Title: Plasma metabolites in untrained men immediately after 90 minutes of moderate cycling

Untrained men cycled continuously for 90 minutes at about their first lactate threshold. Plasma drawn at the end of the session is compared with plasma from the same men before exercise. Prolonged moderate exercise is fuelled largely by fatty-acid oxidation in muscle.

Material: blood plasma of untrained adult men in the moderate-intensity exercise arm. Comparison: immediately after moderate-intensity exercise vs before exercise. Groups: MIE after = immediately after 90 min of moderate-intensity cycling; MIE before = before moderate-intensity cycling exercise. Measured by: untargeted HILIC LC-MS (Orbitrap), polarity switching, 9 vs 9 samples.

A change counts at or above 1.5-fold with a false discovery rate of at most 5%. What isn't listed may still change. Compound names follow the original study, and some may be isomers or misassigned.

Of 252 compounds compared, 7 were higher and 3 lower in “MIE after” than in “MIE before”.

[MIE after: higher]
FA 17:1: 2.8-fold, 9/9 agree; CAR 10:0: 2.1-fold, 9/9 agree; Succinic acid: 2.1-fold, 9/9 agree; CAR 8:0: 1.8-fold, 9/9 agree; CAR 6:0: 1.8-fold, 9/9 agree; Myristic acid: 1.8-fold, 9/9 agree; CAR 2:0: 1.7-fold, 9/9 agree.

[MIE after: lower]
Glycocholic acid: 2-fold, 9/9 agree; Glycochenodeoxycholic acid: 1.8-fold, 7/9 agree; Maltol sulfate: 1.6-fold, 9/9 agree.

Acetylcarnitine and medium-chain acylcarnitines (C6, C8, C10) rise by roughly 1.7- to 2-fold, alongside succinate. This pattern is consistent with high flux of fatty acids into mitochondrial oxidation. Glycine-conjugated bile acids fall.